# RHTO_05546, Importin beta-2 subunit, Rhodotorula toruloides

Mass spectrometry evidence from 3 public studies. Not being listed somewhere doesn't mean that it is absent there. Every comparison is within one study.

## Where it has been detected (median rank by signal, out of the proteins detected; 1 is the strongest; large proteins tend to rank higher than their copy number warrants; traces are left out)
  cultured cells [rank 1000 of 2800 (3 studies, 780 to 1200)]

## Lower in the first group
  Rhodotorula toruloides cells grown on xylose in batch bioreactors | 120 h stationary phase vs 48 h exponential phase | 1.8x (n=3)
  Rhodotorula toruloides cells grown on xylose in batch bioreactors | 168 h late stationary phase vs 48 h exponential phase | 1.6x (n=3)